Proteins co-purifying with GFP-Rac1 Q61L versus GFP alone in African green monkey COS-7 cells (1 to 293 of 586)

COS-7 cells, an SV40-transformed kidney line from the African green monkey, were transiently transfected with GFP-tagged Rac1 carrying the Q61L mutation or with GFP alone. Q61L blocks GTP hydrolysis, so this Rac1 stays in its active, GTP-bound state. Tagged proteins were captured on anti-GFP nanobody beads, and co-purifying proteins were digested on the beads and quantified label-free. Proteins enriched over the GFP-only capture are candidate partners of active Rac1.

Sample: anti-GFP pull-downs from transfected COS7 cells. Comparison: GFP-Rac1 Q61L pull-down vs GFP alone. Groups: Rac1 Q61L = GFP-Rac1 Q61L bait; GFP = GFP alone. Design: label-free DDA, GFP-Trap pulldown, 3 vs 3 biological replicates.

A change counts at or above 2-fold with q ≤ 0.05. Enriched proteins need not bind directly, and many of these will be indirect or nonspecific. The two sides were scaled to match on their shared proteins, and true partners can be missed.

Of 1259 proteins compared, 586 were enriched.

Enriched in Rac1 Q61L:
- DDX20, Probable ATP-dependent RNA helicase DDX20 [Q9UHI6]	400×, 3/3 agree, q=4e-05
- RANGAP1, Ran GTPase-activating protein 1 [P46060]	230×, 3/3 agree, q=4e-05
- XPO5, Exportin-5 [Q9HAV4]	230×, 3/3 agree, q=4e-05
- RANBP2, E3 SUMO-protein ligase RanBP2 [P49792]	220×, 3/3 agree, q=4e-05
- IQGAP1, Ras GTPase-activating-like protein IQGAP1 [A0A0D9RWS9] from Chlorocebus sabaeus	140×, 3/3 agree, q=7e-05
- ALDH3A2, Aldehyde dehydrogenase family 3 member A2 [P51648]	120×, 3/3 agree, q=4e-05
- RANBP6, Ran-binding protein 6 [O60518]	110×, 3/3 agree, q=4e-05
- GEMIN4, Gem-associated protein 4 [P57678]	100×, 3/3 agree, q=9e-05
- SMC2, Structural maintenance of chromosomes protein 2 [O95347]	78×, 3/3 agree, q=4e-05
- PRKDC, DNA-dependent protein kinase catalytic subunit [A0A0D9RQR8] from Chlorocebus sabaeus	77×, 3/3 agree, q=4e-05
- XPO7, Exportin-7 [Q9UIA9]	76×, 3/3 agree, q=4e-05
- USP9X, Ubiquitin carboxyl-terminal hydrolase 9X [Q93008]	64×, 3/3 agree, q=4e-05
- BZW1, eIF5-mimic protein 2 [Q7L1Q6]	63×, 3/3 agree, q=0.0005
- GCN1, Stalled ribosome sensor GCN1 [Q92616]	61×, 3/3 agree, q=4e-05
- XPOT, Exportin-T [O43592]	59×, 3/3 agree, q=0.0002
- ZWILCH, Protein zwilch homolog [Q9H900]	50×, 3/3 agree, q=4e-05
- NF1, Neurofibromin [P21359]	47×, 3/3 agree, q=0.0002
- A0A0D9RKP7, Leucine-rich PPR motif-containing protein, mitochondrial from Chlorocebus sabaeus	40×, 3/3 agree, q=4e-05
- TNPO1, Transportin-1 [Q92973]	39×, 3/3 agree, q=4e-05
- BZW2, eIF5-mimic protein 1 [Q9Y6E2]	35×, 3/3 agree, q=0.0002
- GEMIN5, Gem-associated protein 5 [Q8TEQ6]	35×, 3/3 agree, q=0.0002
- EIF2B2, Translation initiation factor eIF2B subunit beta [P49770]	34×, 3/3 agree, q=0.0005
- COPA, Coatomer subunit alpha [P53621]	32×, 3/3 agree, q=4e-05
- CKAP5, Cytoskeleton-associated protein 5 [Q14008]	31×, 3/3 agree, q=4e-05
- RNF213, E3 ubiquitin-protein ligase RNF213 [A0A0D9S4D0] from Chlorocebus sabaeus	30×, 3/3 agree, q=0.0002
- SMC4, Structural maintenance of chromosomes protein 4 [Q9NTJ3]	28×, 3/3 agree, q=0.0003
- MCU, Calcium uniporter protein, mitochondrial [Q8NE86]	28×, 3/3 agree, q=4e-05
- SEC63, Translocation protein SEC63 homolog [Q9UGP8]	27×, 3/3 agree, q=4e-05
- ARHGDIA, Rho GDP-dissociation inhibitor 1 [P52565]	26×, 3/3 agree, q=0.0002
- IPO9, Importin-9 [Q96P70]	26×, 3/3 agree, q=6e-05
- IPO7, Importin-7 [O95373]	25×, 3/3 agree, q=4e-05
- MTOR, Serine/threonine-protein kinase mTOR [P42345]	24×, 3/3 agree, q=0.01
- RAP1GDS1, Rap1 GTPase-GDP dissociation stimulator 1 [P52306]	24×, 3/3 agree, q=0.002
- EIF2B1, Translation initiation factor eIF2B subunit alpha [Q14232]	23×, 3/3 agree, q=0.001
- XPO1, Exportin-1 [O14980]	23×, 3/3 agree, q=0.0001
- KNTC1, Kinetochore-associated protein 1 [P50748]	21×, 3/3 agree, q=0.003
- ATAD3A, ATPase family AAA domain containing 3A [A0A0D9S8X5] from Chlorocebus sabaeus	19×, 3/3 agree, q=0.0005
- TBCD, Tubulin-specific chaperone D [A0A0D9S509] from Chlorocebus sabaeus	19×, 3/3 agree, q=0.0008
- NCAPG, Condensin complex subunit 3 [Q9BPX3]	18×, 3/3 agree, q=0.0008
- COPB1, Coatomer subunit beta [P53618]	15×, 3/3 agree, q=0.0004
- ECPAS, Proteasome adapter and scaffold protein ECM29 [A0A0D9RIA0] from Chlorocebus sabaeus	15×, 3/3 agree, q=0.0003
- KPNB1, Importin subunit beta-1 [Q14974]	14×, 3/3 agree, q=0.0001
- NCAPD2, Condensin complex subunit 1 [A0A0D9RDT3] from Chlorocebus sabaeus	14×, 3/3 agree, q=0.003
- SLIRP, SRA stem-loop-interacting RNA-binding protein, mitochondrial [A0A0D9RH50] from Chlorocebus sabaeus	14×, 3/3 agree, q=0.0004
- PSMC2, 26S proteasome regulatory subunit 7 [P35998]	13×, 3/3 agree, q=0.002
- SRPRA, Signal recognition particle receptor subunit alpha [P08240]	12×, 3/3 agree, q=0.0001
- CSE1L, Exportin-2 [P55060]	12×, 3/3 agree, q=0.0003
- ARCN1, Coatomer subunit delta [P48444]	12×, 3/3 agree, q=0.0005
- PDS5A, Sister chromatid cohesion protein PDS5 homolog A [Q29RF7]	12×, 3/3 agree, q=0.002
- COPB2, Coatomer subunit beta' [P35606]	12×, 3/3 agree, q=0.003
- SNRNP200, U5 small nuclear ribonucleoprotein 200 kDa helicase [O75643]	10×, 3/3 agree, q=0.02
- MOGS, Mannosyl-oligosaccharide glucosidase [Q13724]	10×, 3/3 agree, q=0.002
- IGF2R, Cation-independent mannose-6-phosphate receptor [P11717]	9.8×, 3/3 agree, q=0.0008
- CHD4, Chromodomain-helicase-DNA-binding protein 4 [Q14839]	9.4×, 3/3 agree, q=0.008
- EFTUD2, 116 kDa U5 small nuclear ribonucleoprotein component [Q15029]	9.3×, 3/3 agree, q=0.02
- KPNA2, Importin subunit alpha-1 [P52292]	9.1×, 3/3 agree, q=0.0002
- ACSL3, Fatty acid CoA ligase Acsl3 [O95573]	8.3×, 3/3 agree, q=0.002
- DNM1L, Dynamin-1-like protein [O00429]	8.2×, 3/3 agree, q=0.001
- LMAN2, Vesicular integral-membrane protein VIP36 [Q12907]	7.8×, 3/3 agree, q=0.0006
- EDC4, Enhancer of mRNA-decapping protein 4 [Q6P2E9]	7.8×, 3/3 agree, q=0.001
- NONO, Non-POU domain-containing octamer-binding protein [Q15233]	7.8×, 3/3 agree, q=0.05
- HM13, Signal peptide peptidase [Q8TCT9]	7.6×, 3/3 agree, q=0.0008
- GNPAT, Dihydroxyacetone phosphate acyltransferase [O15228]	7.6×, 3/3 agree, q=0.001
- EMD, Emerin [P50402]	7.5×, 3/3 agree, q=0.002
- IPO5, Importin-5 [O00410]	7.4×, 3/3 agree, q=0.0004
- SRPRB, Signal recognition particle receptor subunit beta [Q9Y5M8]	7.4×, 3/3 agree, q=0.002
- ESYT1, Extended synaptotagmin-1 [Q9BSJ8]	7.3×, 3/3 agree, q=0.002
- UGGT1, UDP-glucose:glycoprotein glucosyltransferase 1 [Q9NYU2]	7.2×, 3/3 agree, q=0.001
- NOC2L, NOC2 like nucleolar associated transcriptional repressor [A0A0D9S903] from Chlorocebus sabaeus	6.9×, 3/3 agree, q=0.002
- APMAP, Adipocyte plasma membrane-associated protein [Q9HDC9]	6.8×, 3/3 agree, q=0.0002
- TMPO, Lamina-associated polypeptide 2, isoforms beta/gamma [P42167]	6.8×, 3/3 agree, q=0.0004
- TM9SF3, Transmembrane 9 superfamily member 3 [Q9HD45]	6.8×, 3/3 agree, q=0.001
- UBE3C, Ubiquitin-protein ligase E3C [Q15386]	6.6×, 3/3 agree, q=0.0004
- RANBP1, Ran-specific GTPase-activating protein [P43487]	6.4×, 3/3 agree, q=0.002
- PSMD11, 26S proteasome non-ATPase regulatory subunit 11 [O00231]	6.4×, 3/3 agree, q=0.001
- PHB2, Prohibitin-2 [Q99623]	6.3×, 3/3 agree, q=0.003
- Chsa-A, MHC class IA antigen [F6KXZ0] from Chlorocebus sabaeus	6.1×, 3/3 agree, q=0.007
- SNRPD3, Small nuclear ribonucleoprotein Sm D3 [P62318]	6×, 3/3 agree, q=0.002
- SNRPB/SNRPN, Small nuclear ribonucleoprotein-associated proteins B and B' [P14678]	5.5×, 3/3 agree, q=0.002
- ARFGEF2, Brefeldin A-inhibited guanine nucleotide-exchange protein 2 [Q9Y6D5]	5.5×, 3/3 agree, q=0.008
- YME1L1, ATP-dependent zinc metalloprotease YME1L1 [Q96TA2]	5.5×, 3/3 agree, q=0.002
- ARHGAP29, Rho GTPase-activating protein 29 [Q52LW3]	5.3×, 3/3 agree, q=0.002
- PTPN14, Tyrosine-protein phosphatase non-receptor type 14 [Q15678]	5.3×, 3/3 agree, q=0.007
- CKAP4, Cytoskeleton-associated protein 4 [Q07065]	5.2×, 3/3 agree, q=0.001
- RAN, GTP-binding nuclear protein Ran [P62826]	5.1×, 3/3 agree, q=0.002
- LRRC59, Leucine-rich repeat-containing protein 59 [Q96AG4]	5.1×, 3/3 agree, q=0.002
- LOF002	5.1×, 3/3 agree, q=0.006
- AGPS, Alkyldihydroxyacetonephosphate synthase, peroxisomal [O00116]	5.1×, 3/3 agree, q=0.004
- RPN2, Dolichyl-diphosphooligosaccharide--protein glycosyltransferase subunit 2 [P04844]	4.9×, 3/3 agree, q=0.002
- ABCB1, ATP-dependent translocase ABCB1 [P08183]	4.9×, 3/3 agree, q=0.006
- FNTA, Protein farnesyltransferase/geranylgeranyltransferase type-1 subunit alpha [P49354]	4.8×, 3/3 agree, q=0.03
- PHB1, Prohibitin 1 [P35232]	4.7×, 3/3 agree, q=0.003
- SLC25A22, Mitochondrial glutamate carrier 1 [Q9H936]	4.6×, 3/3 agree, q=0.02
- AFG3L2, Mitochondrial inner membrane m-AAA protease component AFG3L2 [Q9Y4W6]	4.6×, 3/3 agree, q=0.001
- LETM1, Mitochondrial proton/calcium exchanger protein [A0A0D9RSZ9] from Chlorocebus sabaeus	4.5×, 3/3 agree, q=0.008
- HSPBP1, Hsp70-binding protein 1 [Q9NZL4]	4.5×, 3/3 agree, q=0.001
- SYMPK, Symplekin [Q92797]	4.4×, 3/3 agree, q=0.03
- TECR, Very-long-chain enoyl-CoA reductase [Q9NZ01]	4.4×, 3/3 agree, q=0.002
- MYO1B, Unconventional myosin-Ib [O43795]	4.4×, 3/3 agree, q=0.002
- POR, NADPH--cytochrome P450 reductase [P16435]	4.4×, 3/3 agree, q=0.03
- SLC25A12, Electrogenic aspartate/glutamate antiporter SLC25A12, mitochondrial [O75746]	4.4×, 3/3 agree, q=0.03
- SLC16A3, Monocarboxylate transporter 4 [O15427]	4.3×, 3/3 agree, q=0.02
- CD44, CD44 antigen [P16070]	4.3×, 3/3 agree, q=0.003
- ATP5MK, ATP synthase F(0) complex subunit k, mitochondrial [Q96IX5]	4.3×, 3/3 agree, q=0.002
- CTNNA1, Catenin alpha-1 [P35221]	4.2×, 3/3 agree, q=0.002
- VDAC2, Non-selective voltage-gated ion channel VDAC2 [P45880]	4.2×, 3/3 agree, q=0.003
- TICAM2/TMED7, TIR domain-containing adapter molecule 2 [Q86XR7]	4.1×, 3/3 agree, q=0.007
- GRB2, Growth factor receptor-bound protein 2 [P62993]	4.1×, 3/3 agree, q=0.004
- BCAP31, B-cell receptor-associated protein 31 [P51572]	4.1×, 3/3 agree, q=0.003
- PTPN1, Tyrosine-protein phosphatase non-receptor type 1 [P18031]	4×, 3/3 agree, q=0.003
- STAT3, Signal transducer and activator of transcription 3 [P40763]	3.8×, 3/3 agree, q=0.003
- SLC16A1, Monocarboxylate transporter 1 [A0A0D9S6C6] from Chlorocebus sabaeus	3.7×, 3/3 agree, q=0.005
- DDOST, Dolichyl-diphosphooligosaccharide--protein glycosyltransferase 48 kDa subunit [P39656]	3.6×, 3/3 agree, q=0.002
- SLC3A2, Amino acid transporter heavy chain SLC3A2 [P08195]	3.6×, 3/3 agree, q=0.004
- NDUFS2, NADH dehydrogenase [ubiquinone] iron-sulfur protein 2, mitochondrial [O75306]	3.6×, 3/3 agree, q=0.01
- TOMM70, Mitochondrial import receptor subunit TOM70 [O94826]	3.5×, 3/3 agree, q=0.02
- EIF3A, Eukaryotic translation initiation factor 3 subunit A [Q14152]	3.5×, 3/3 agree, q=0.02
- RUVBL2, RuvB-like 2 [Q9Y230]	3.5×, 3/3 agree, q=0.005
- CAND1, Cullin-associated NEDD8-dissociated protein 1 [Q86VP6]	3.5×, 3/3 agree, q=0.006
- TOR1AIP1, Torsin-1A-interacting protein 1 [Q5JTV8]	3.5×, 3/3 agree, q=0.002
- PGRMC1, Membrane-associated progesterone receptor component 1 [O00264]	3.5×, 3/3 agree, q=0.001
- HADHB, Trifunctional enzyme subunit beta, mitochondrial [P55084]	3.4×, 3/3 agree, q=0.001
- TMED10, Transmembrane emp24 domain-containing protein 10 [P49755]	3.4×, 3/3 agree, q=0.004
- S100A6, Protein S100-A6 [P06703]	3.4×, 3/3 agree, q=0.004
- KPNA4, Importin subunit alpha-3 [O00629]	3.3×, 3/3 agree, q=0.02
- NDUFA9, NADH dehydrogenase [ubiquinone] 1 alpha subcomplex subunit 9, mitochondrial [Q16795]	3.3×, 3/3 agree, q=0.007
- ATL3, Atlastin-3 [Q6DD88]	3.3×, 3/3 agree, q=0.04
- SEPTIN2, Septin-2 [Q15019]	3.3×, 3/3 agree, q=0.01
- PSMD7, 26S proteasome non-ATPase regulatory subunit 7 [P51665]	3.3×, 3/3 agree, q=0.02
- TRIP13, Pachytene checkpoint protein 2 homolog [Q15645]	3.3×, 3/3 agree, q=0.006
- SLC25A10, Mitochondrial dicarboxylate carrier [Q9UBX3]	3.2×, 3/3 agree, q=0.02
- PSMD2, 26S proteasome non-ATPase regulatory subunit 2 [Q13200]	3.2×, 3/3 agree, q=0.002
- PSMD12, 26S proteasome non-ATPase regulatory subunit 12 [O00232]	3.2×, 3/3 agree, q=0.004
- LAMP1, Lysosome-associated membrane glycoprotein 1 [P11279]	3.2×, 3/3 agree, q=0.03
- SEC22B, Vesicle-trafficking protein SEC22b [O75396]	3.2×, 3/3 agree, q=0.01
- BSG, Basigin [A0A0D9RKP4] from Chlorocebus sabaeus	3.2×, 3/3 agree, q=0.007
- SNRPD2, Small nuclear ribonucleoprotein Sm D2 [P62316]	3.1×, 3/3 agree, q=0.008
- TIMM21, Mitochondrial import inner membrane translocase subunit Tim21 [A0A0D9S051] from Chlorocebus sabaeus	3.1×, 3/3 agree, q=0.01
- HADHA, Trifunctional enzyme subunit alpha, mitochondrial [P40939]	3.1×, 3/3 agree, q=0.002
- ATP5PF, ATP synthase peripheral stalk subunit F6, mitochondrial [P18859]	3×, 3/3 agree, q=0.004
- SLC2A1, Solute carrier family 2, facilitated glucose transporter member 1 [P11166]	3×, 3/3 agree, q=0.004
- GNB1, Guanine nucleotide-binding protein G(I)/G(S)/G(T) subunit beta-1 [P62873]	3×, 3/3 agree, q=0.005
- RUVBL1, RuvB-like 1 [Q9Y265]	3×, 3/3 agree, q=0.04
- ATP1A1, Sodium/potassium-transporting ATPase subunit alpha-1 [P05023]	2.9×, 3/3 agree, q=0.004
- PSMD3, 26S proteasome non-ATPase regulatory subunit 3 [O43242]	2.9×, 3/3 agree, q=0.01
- ACSL4, Long-chain-fatty-acid--CoA ligase 4 [O60488]	2.9×, 3/3 agree, q=0.03

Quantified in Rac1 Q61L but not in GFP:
- IQGAP2, IQ motif containing GTPase activating protein 2 [A0A0D9RS70] from Chlorocebus sabaeus	3/3 replicates
- RDH14, Retinol dehydrogenase 14 [Q9HBH5]	3/3 replicates
- ELMO2, Engulfment and cell motility protein 2 [Q96JJ3]	3/3 replicates
- IQGAP3, IQ motif containing GTPase activating protein 3 [A0A0D9S4V1] from Chlorocebus sabaeus	3/3 replicates
- SMN1, Survival motor neuron protein [Q16637]	3/3 replicates
- SNRNP70, U1 small nuclear ribonucleoprotein 70 kDa [P08621]	3/3 replicates
- ANKRD13A, Ankyrin repeat domain-containing protein 13A [Q8IZ07]	3/3 replicates
- DOCK5, Dedicator of cytokinesis protein 5 [Q9H7D0]	3/3 replicates
- IPO4, Importin 4 [A0A0D9RTZ7] from Chlorocebus sabaeus	3/3 replicates
- SYNJ2, Synaptojanin-2 [O15056]	3/3 replicates
- TNPO2, Transportin-2 [O14787]	3/3 replicates
- NUP205, Nuclear pore complex protein Nup205 [Q92621]	3/3 replicates
- PLXNB2, Plexin-B2 [O15031]	3/3 replicates
- HACD3, Very-long-chain (3R)-3-hydroxyacyl-CoA dehydratase 3 [Q9P035]	3/3 replicates
- ATG2A, Autophagy-related protein 2 homolog A [Q2TAZ0]	3/3 replicates
- CUL4A, Cullin-4A [Q13619]	3/3 replicates
- MON2, Protein MON2 homolog [Q7Z3U7]	3/3 replicates
- CDC42EP1, Cdc42 effector protein 1 [Q00587]	3/3 replicates
- MYL6B, Myosin light chain 6B [P14649]	3/3 replicates
- LTN1, E3 ubiquitin-protein ligase listerin [A0A0D9R9U2] from Chlorocebus sabaeus	3/3 replicates
- SLC25A3, Solute carrier family 25 member 3 [A0A0D9S0X5] from Chlorocebus sabaeus	3/3 replicates
- GJA1, Gap junction alpha-1 protein [P17302]	3/3 replicates
- ATR, Serine/threonine-protein kinase ATR [Q13535]	3/3 replicates
- VAC14, Protein VAC14 homolog [Q08AM6]	3/3 replicates
- CERS2, Ceramide synthase 2 [Q96G23]	3/3 replicates
- SLC39A7, Zinc transporter SLC39A7 [Q92504]	3/3 replicates
- CDC42SE1, CDC42 small effector protein 1 [Q9NRR8]	3/3 replicates
- TBRG4, FAST kinase domain-containing protein 4 [A0A0D9RT64] from Chlorocebus sabaeus	3/3 replicates
- INF2, Inverted formin-2 [Q27J81]	3/3 replicates
- HEATR1, HEAT repeat-containing protein 1 [A0A0D9RBI9] from Chlorocebus sabaeus	3/3 replicates
- OCIAD1, OCIA domain-containing protein 1 [Q9NX40]	3/3 replicates
- SUN2, SUN domain-containing protein 2 [Q9UH99]	3/3 replicates
- PRKCI, Protein kinase C iota type [P41743]	3/3 replicates
- COG7, Conserved oligomeric Golgi complex subunit 7 [P83436]	3/3 replicates
- TTI1, TELO2-interacting protein 1 homolog [O43156]	3/3 replicates
- VPS11, Vacuolar protein sorting-associated protein 11 homolog [Q9H270]	3/3 replicates
- ARMCX3, Armadillo repeat-containing X-linked protein 3 [Q9UH62]	3/3 replicates
- IPO4, Importin-4 [Q8TEX9]	3/3 replicates
- CLTB, Clathrin light chain B [P09497]	3/3 replicates
- IPO8, Importin-8 [O15397]	3/3 replicates
- SSR1, Translocon-associated protein subunit alpha [P43307]	3/3 replicates
- SBTAP00000032840	3/3 replicates
- ABCD3, ATP-binding cassette sub-family D member 3 [P28288]	3/3 replicates
- SUMO1, Small ubiquitin-related modifier 1 [P63165]	3/3 replicates
- DCUN1D5, DCN1-like protein 5 [Q9BTE7]	3/3 replicates
- SNRPG/SNRPGP15, Small nuclear ribonucleoprotein G [P62308]	3/3 replicates
- ILVBL, 2-hydroxyacyl-CoA lyase 2 [A1L0T0]	3/3 replicates
- GPAT4, Glycerol-3-phosphate acyltransferase 4 [Q86UL3]	3/3 replicates
- CHCHD3, MICOS complex subunit MIC19 [Q9NX63]	3/3 replicates
- PRPF8, Pre-mRNA-processing-splicing factor 8 [Q6P2Q9]	3/3 replicates
- RIC8A, Chaperone Ric-8A [Q9NPQ8]	3/3 replicates
- EIF2B4, Translation initiation factor eIF2B subunit delta [Q9UI10]	3/3 replicates
- RRP12, Ribosomal RNA processing 12 homolog [A0A0D9R0P2] from Chlorocebus sabaeus	3/3 replicates
- NCLN, BOS complex subunit NCLN [Q969V3]	3/3 replicates
- ABR, Active breakpoint cluster region-related protein [Q12979]	3/3 replicates
- NDUFAF2, NADH:ubiquinone oxidoreductase complex assembly factor 2 [A0A0D9RU25] from Chlorocebus sabaeus	3/3 replicates
- RIF1, Telomere-associated protein RIF1 [Q5UIP0]	3/3 replicates
- MYBBP1A, MYB binding protein 1a [A0A0D9RL55] from Chlorocebus sabaeus	3/3 replicates
- NDUFA8, NADH dehydrogenase [ubiquinone] 1 alpha subcomplex subunit 8 [P51970]	3/3 replicates
- DNAJC19, Mitochondrial import inner membrane translocase subunit TIM14 [Q96DA6]	3/3 replicates
- GIT1, ARF GTPase-activating protein GIT1 [Q9Y2X7]	3/3 replicates
- RTN4, Reticulon-4 [Q9NQC3]	3/3 replicates
- SEC61B, Protein transport protein Sec61 subunit beta [P60468]	3/3 replicates
- CIAO1, Probable cytosolic iron-sulfur protein assembly protein CIAO1 [O76071]	3/3 replicates
- SEC61A1, Protein transport protein Sec61 subunit alpha isoform 1 [P61619]	3/3 replicates
- GOLIM4, Golgi integral membrane protein 4 [O00461]	3/3 replicates
- COPG1, Coatomer subunit gamma-1 [Q9Y678]	3/3 replicates
- ABHD12, Lysophosphatidylserine lipase ABHD12 [Q8N2K0]	3/3 replicates
- CDC42BPB, CDC42 binding protein kinase beta [A0A0D9RCM1] from Chlorocebus sabaeus	3/3 replicates
- NDUFA4, Cytochrome c oxidase subunit NDUFA4 [A0A0D9RLE7] from Chlorocebus sabaeus	3/3 replicates
- COPE, Coatomer subunit epsilon [O14579]	3/3 replicates
- SAAL1, Protein SAAL1 [Q96ER3]	3/3 replicates
- GBF1, Golgi-specific brefeldin A-resistance guanine nucleotide exchange factor 1 [A0A0D9QZH2] from Chlorocebus sabaeus	3/3 replicates
- GEMIN2, Gem-associated protein 2 [O14893]	3/3 replicates
- TMEM33, Transmembrane protein 33 [P57088]	3/3 replicates
- COX20, Cytochrome c oxidase assembly protein COX20, mitochondrial [A0A0D9RA41] from Chlorocebus sabaeus	3/3 replicates
- COX6C, Cytochrome c oxidase subunit 6C [P09669]	3/3 replicates
- ECE1, Endothelin-converting enzyme 1 [P42892]	3/3 replicates
- TFB2M, rRNA adenine N(6)-methyltransferase [A0A0D9R9V0] from Chlorocebus sabaeus	3/3 replicates
- CDC42SE2, CDC42 small effector protein 2 [Q9NRR3]	3/3 replicates
- HMOX1, Heme oxygenase 1 [P09601]	3/3 replicates
- MLST8, Target of rapamycin complex subunit LST8 [Q9BVC4]	3/3 replicates
- COG1, Conserved oligomeric Golgi complex subunit 1 [Q8WTW3]	3/3 replicates
- GEMIN6, Gem-associated protein 6 [Q8WXD5]	3/3 replicates
- NUP85, Nuclear pore complex protein Nup85 [Q9BW27]	3/3 replicates
- BTAF1, TATA-binding protein-associated factor 172 [O14981]	3/3 replicates
- COG3, Conserved oligomeric Golgi complex subunit 3 [Q96JB2]	3/3 replicates
- SF3B1, Splicing factor 3B subunit 1 [O75533]	3/3 replicates
- EXOC3, Exocyst complex component 3 [O60645]	3/3 replicates
- CIAO2B, Cytosolic iron-sulfur assembly component 2B [Q9Y3D0]	3/3 replicates
- GGCX, Vitamin K-dependent gamma-carboxylase [P38435]	3/3 replicates
- STOM, Stomatin [P27105]	3/3 replicates
- ZW10, Centromere/kinetochore protein zw10 homolog [A0A0D9S319] from Chlorocebus sabaeus	3/3 replicates
- UBXN4, UBX domain-containing protein 4 [Q92575]	3/3 replicates
- UBE2Q1, Ubiquitin-conjugating enzyme E2 Q1 [Q7Z7E8]	3/3 replicates
- EXOC1, Exocyst complex component 1 [Q9NV70]	3/3 replicates
- HOOK3, Protein Hook homolog 3 [Q86VS8]	3/3 replicates
- COG4, Conserved oligomeric Golgi complex subunit 4 [Q9H9E3]	3/3 replicates
- CISD1, CDGSH iron-sulfur domain-containing protein 1 [Q9NZ45]	3/3 replicates
- TMX1, Thioredoxin-related transmembrane protein 1 [Q9H3N1]	3/3 replicates
- PPP6R3, Serine/threonine-protein phosphatase 6 regulatory subunit 3 [Q5H9R7]	3/3 replicates
- IKBIP, Inhibitor of nuclear factor kappa-B kinase-interacting protein [Q70UQ0]	3/3 replicates
- LPCAT1, Lysophosphatidylcholine acyltransferase 1 [Q8NF37]	3/3 replicates
- COG2, Conserved oligomeric Golgi complex subunit 2 [Q14746]	3/3 replicates
- TMX3, Protein disulfide-isomerase TMX3 [Q96JJ7]	3/3 replicates
- SPTLC2, Serine palmitoyltransferase 2 [O15270]	3/3 replicates
- IPO11, Importin-11 [Q9UI26]	3/3 replicates
- MFN2, Mitofusin-2 [O95140]	3/3 replicates
- TMEM177, Transmembrane protein 177 [A0A0D9SBC7] from Chlorocebus sabaeus	3/3 replicates
- MCUB, Calcium uniporter regulatory subunit MCUb, mitochondrial [Q9NWR8]	3/3 replicates
- GEMIN8, Gem-associated protein 8 [Q9NWZ8]	3/3 replicates
- HIP1R, Huntingtin-interacting protein 1-related protein [A0A0D9S510] from Chlorocebus sabaeus	3/3 replicates
- TMEM41B, Transmembrane protein 41B [A0A0D9QWS9] from Chlorocebus sabaeus	3/3 replicates
- PDS5B, Sister chromatid cohesion protein PDS5 homolog B [Q9NTI5]	3/3 replicates
- RPAP1, RNA polymerase II-associated protein 1 [Q9BWH6]	3/3 replicates
- RPL28, Large ribosomal subunit protein eL28 [P46779]	3/3 replicates
- PARD6B, Partitioning defective 6 homolog beta [Q9BYG5]	3/3 replicates
- FAT1, Protocadherin Fat 1 [Q14517]	3/3 replicates
- ADGRG6, Adhesion G-protein coupled receptor G6 [Q86SQ4]	3/3 replicates
- POLR2B, DNA-directed RNA polymerase II subunit RPB2 [P30876]	3/3 replicates
- AAAS, Aladin [Q9NRG9]	3/3 replicates
- ADAM9, Disintegrin and metalloproteinase domain-containing protein 9 [Q13443]	3/3 replicates
- RER1, Protein RER1 [O15258]	3/3 replicates
- CLN6, Ceroid-lipofuscinosis neuronal protein 6 [Q9NWW5]	3/3 replicates
- INTS1, Integrator complex subunit 1 [Q8N201]	3/3 replicates
- ERGIC3, Endoplasmic reticulum-Golgi intermediate compartment protein 3 [Q9Y282]	3/3 replicates
- FOCAD, Focadhesin [Q5VW36]	3/3 replicates
- EXOC4, Exocyst complex component 4 [Q96A65]	3/3 replicates
- NDUFS8, NADH dehydrogenase [ubiquinone] iron-sulfur protein 8, mitochondrial [O00217]	3/3 replicates
- TMEM205, Transmembrane protein 205 [Q6UW68]	3/3 replicates
- TMEM214, Transmembrane protein 214 [Q6NUQ4]	3/3 replicates
- DMAC1, Distal membrane arm assembly component 1 [A0A0D9R9H7] from Chlorocebus sabaeus	3/3 replicates
- EXOC8, Exocyst complex component 8 [Q8IYI6]	3/3 replicates
- NUP205, Nucleoporin 205 [A0A0D9R9N9] from Chlorocebus sabaeus	3/3 replicates
- GOSR1, Golgi SNAP receptor complex member 1 [O95249]	3/3 replicates
- MICOS13, MICOS complex subunit MIC13 [Q5XKP0]	3/3 replicates
- ATAD1, Outer mitochondrial transmembrane helix translocase [Q8NBU5]	3/3 replicates
- SLC7A5, Large neutral amino acids transporter small subunit 1 [Q01650]	3/3 replicates
- PLEKHG4, Puratrophin-1 [Q58EX7]	3/3 replicates
- MAN1B1, Endoplasmic reticulum mannosyl-oligosaccharide 1,2-alpha-mannosidase [Q9UKM7]	3/3 replicates
- ERMP1, Endoplasmic reticulum metallopeptidase 1 [A0A0D9R974] from Chlorocebus sabaeus	3/3 replicates
- FANCI, FA complementation group I [A0A0D9RX69] from Chlorocebus sabaeus	3/3 replicates
- SURF4, Surfeit locus protein 4 [O15260]	3/3 replicates
- ZFPL1, Zinc finger protein-like 1 [O95159]	3/3 replicates
- DNAJB12, DnaJ homolog subfamily B member 12 [Q9NXW2]	3/3 replicates
- BRI3BP, BRI3-binding protein [Q8WY22]	3/3 replicates
- PLCD3, 1-phosphatidylinositol 4,5-bisphosphate phosphodiesterase delta-3 [Q8N3E9]	3/3 replicates

Several known Rac1 regulators and effectors are enriched, including the IQGAP scaffolds IQGAP1, IQGAP2 and IQGAP3, the ELMO2–DOCK5 exchange-factor pair, neurofibromin, synaptojanin-2 and plexin-B2. A second prominent group is nucleocytoplasmic transport machinery (RANGAP1, RANBP2, several exportins, importins and transportins), together with SMN-complex components (DDX20, GEMIN4, GEMIN5, GEMIN8, SMN1). Endoplasmic reticulum and mitochondrial proteins tend to be raised as a whole in the Rac1 captures, so some of these may co-purify nonspecifically rather than bind Rac1 directly.